== Mus musculus Immunoglobulin superfamily containing leucine-rich repeat protein (Islr) ==

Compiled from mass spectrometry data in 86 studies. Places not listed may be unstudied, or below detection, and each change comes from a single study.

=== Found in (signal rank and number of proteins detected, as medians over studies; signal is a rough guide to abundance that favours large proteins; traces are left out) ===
- ascites [no. 330 of 1500 (2 studies, 320 to 350)]
- urine [no. 240 of 610 (3 studies, 240 to 660)]
- peripheral nerve [no. 530 of 2900 (1 study)]
- sciatic nerve [no. 770 of 5500 (6 studies, 500 to 1100)]
- cerebrospinal fluid [no. 340 of 1100 (7 studies, 210 to 470)]
- dorsal root ganglion [no. 1300 of 8800 (2 studies, 1100 to 1500)]
- blood plasma [no. 490 of 1200 (4 studies, 290 to 730)]
- amniotic fluid [no. 340 of 530 (1 study)]
- thoracic aorta [no. 1500 of 7900 (1 study)]
- aorta [no. 1300 of 4400 (3 studies, 870 to 1500)]
- forepaw [no. 1200 of 3500 (1 study)]
- muscle stem cells [no. 2000 of 6900 (1 study)]
- skin [no. 1900 of 5500 (2 studies, 1100 to 2600)]
- circle of Willis [no. 1700 of 4000 (1 study)]
- lung [no. 2500 of 8400 (3 studies, 2300 to 5200)]
- skin fibroblasts [no. 2200 of 5400 (1 study)]
- calvarial osteoblasts [no. 2200 of 4800 (1 study)]
- adipose tissue [no. 2500 of 6500 (1 study)]
- ovary [no. 2600 of 6900 (2 studies, 2400 to 2900)]
- stomach [no. 2900 of 7700 (3 studies, 1300 to 4100)]
- back skin [no. 2000 of 3600 (1 study)]
- soleus muscle [no. 2300 of 4500 (2 studies, 2000 to 2700)]
- large intestine [no. 3000 of 7300 (1 study)]
- subcutaneous white adipose tissue [no. 2700 of 6100 (3 studies, 1800 to 2800)]
- colon [no. 3500 of 8200 (4 studies, 2000 to 4500)]
- gonadal adipose tissue [no. 3200 of 6400 (1 study)]
- epididymal white adipose tissue [no. 3400 of 6700 (2 studies, 3400 to 3500)]
- bone marrow [no. 3900 of 7600 (2 studies, 3200 to 4500)]
- subcutaneous adipose tissue [no. 3500 of 6200 (2 studies, 1500 to 5500)]
- cardiac outflow tract [no. 3600 of 6200 (1 study)]
- embryonic fibroblasts [no. 4200 of 8500 (2 studies, 3400 to 5000)]
- heart [no. 3600 of 5900 (4 studies, 840 to 4100)]
- spleen [no. 4000 of 7000 (2 studies, 3600 to 4300)]
- somites [no. 4300 of 7500 (1 study)]
- visceral adipose tissue [no. 4000 of 6300 (2 studies, 2500 to 5500)]
- testis [no. 5000 of 9600 (2 studies, 3100 to 6800)]
- cerebral cortex [no. 4200 of 6300 (1 study)]
- paw skin [no. 4400 of 6900 (2 studies, 4400 to 4500)]
- spinal cord [no. 4500 of 6900 (1 study)]
- diaphragm [no. 4300 of 6100 (1 study)]
- C2C12 cells [no. 4700 of 7200 (1 study)]
- anterior presomitic mesoderm [no. 5000 of 7500 (1 study)]
- posterior presomitic mesoderm [no. 5100 of 7400 (1 study)]
- liver [no. 5700 of 8700 (2 studies, 5600 to 5900)]

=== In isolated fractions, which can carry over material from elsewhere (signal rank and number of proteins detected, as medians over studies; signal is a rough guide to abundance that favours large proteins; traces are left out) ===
- C2C12 myotubes, culture medium [no. 190 of 1200 (1 study)]
- astrocytes, culture medium [no. 620 of 3400 (1 study)]

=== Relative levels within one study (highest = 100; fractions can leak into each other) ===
- subcutaneous white adipose tissue 100, stomach 95, large intestine 93, bone marrow 79, down to brain 31
- sciatic nerve 100, dorsal root ganglion 51, paw skin 9

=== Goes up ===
- low-quality vs standard-quality feeder layer, medium at 16 h — conditioned medium of lethally irradiated mouse 3T3-J2 fibroblast feeder cells — 7.3-fold (n=3)
- trametinib plus nintedanib (3 days) vs untreated — secreted proteins in concentrated culture supernatant of mouse 9091 pancreatic cancer cells — 120-fold (n=3)
- trametinib plus nintedanib (7 days) vs untreated — secreted proteins in concentrated culture supernatant of mouse 9091 pancreatic cancer cells — 200-fold (n=3)
- day 17 vs day 15 — amniotic fluid of mouse fetuses — 9-fold (n=3)
- day 17 vs day 11 — amniotic fluid of mouse fetuses — 3.1-fold (n=3)
- T-cadherin siRNA vs control siRNA — C2C12 mouse myotubes — 1.7-fold (n=4)
- insulin (10 nM, 6 h) vs untreated — conditioned serum-free medium of differentiated C2C12 myotubes — 2.3-fold (n=5)
- treated vs untreated — distal colon of mice — 1.7-fold (n=8)
- hepatocyte Tsc1 knockout vs wild type — livers of adult female mice after 24 h fasting — 1.5-fold (n=4)
- hepatocyte Tsc1 knockout with RagA GTP vs wild type — livers of adult female mice after 24 h fasting — 1.8-fold (n=4)
- treated vs untreated — proximal colon of mice — 1.6-fold (n=8)
- smooth muscle-specific LRP1 knockout vs wild type — superior mesenteric artery of 14-week-old mice — 4.8-fold (n=4)

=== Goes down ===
- day 15 vs day 13 — amniotic fluid of mouse fetuses — 8.1-fold (n=3)
- 5 days after Trypanosoma brucei brucei infection vs before infection, in haptoglobin-knockout mice — blood plasma of haptoglobin-knockout mice — 4.2-fold (n=4)
- 12 days after Trypanosoma brucei brucei infection vs before infection, in control Black mice — blood plasma of C57BL/6 (Black) mice — 3.2-fold (n=3)
- 12 days after Trypanosoma brucei brucei infection vs before infection, in haptoglobin-knockout mice — blood plasma of haptoglobin-knockout mice — 3.4-fold (n=3)
- 1 µM angiotensin II vs control — small extracellular vesicles from mouse brain endothelial cells — 2.4-fold (n=3)
- 4 weeks high-fat diet then 4 weeks chow vs 8 weeks regular chow — epididymal visceral white adipose tissue of mice — 3.6-fold (n=5)
- medium from Atg7 knockout adipocytes vs medium from wild type adipocytes, both on high-fat diet — medium conditioned for 24 h by gonadal white adipose tissue adipocytes from high-fat-diet-fed mice — 2.4-fold (n=4)
- wild-type Citrobacter rodentium infection vs uninfected — intestinal epithelial cells isolated from the colon of mice — 1.5-fold (n=2)
- 4 weeks vs 1 week of age — kidney of C57BL/6J mice — 4.8-fold (n=10)
- 14-week-old vs 4-week-old females — paw skin (dermis and epidermis) of C57BL/6J mice — 1.8-fold (n=4)
- 24 h 2D culture of primary hepatocytes vs whole liver — primary hepatocytes isolated from liver of adult male C57BL/6NTac mice and 2D-cultured vs liver of adult male C57BL/6NTac mice — quantified only in Liver (n=8)
- imiquimod with vehicle gel vs vehicle gel only — back skin of adult mice — 1.6-fold (n=6)
- 4 weeks vs 1 week of age — spleen of C57BL/6J mice — 2.3-fold (n=10)

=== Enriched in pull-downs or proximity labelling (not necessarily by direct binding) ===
- Twinkle-K320E-APEX2 vs empty vector — APEX2 proximity-labelling streptavidin pull-downs from mouse C2C12 myoblasts — quantified only in K320E-APEX2 (n=3)
- anti-IgLON5 antibody-induced IgLON5 cluster proximity labeling vs control IgG labeling — primary hippocampal neurons from wild-type neonatal mice cultured to DIV12, biotinylated by antibody-guided proximity labeling — 12-fold (n=4)
- APEX2-CCNF biotinylation with biotin-phenol vs without biotin-phenol — streptavidin pull-downs from mouse N2a cells stably expressing myc-APEX2-CCNF — quantified only in with biotin-phenol (n=3)

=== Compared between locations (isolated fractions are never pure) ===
- dorsal spinal cord vs dorsal root ganglia — Mus musculus — quantified only in DRG (n=6)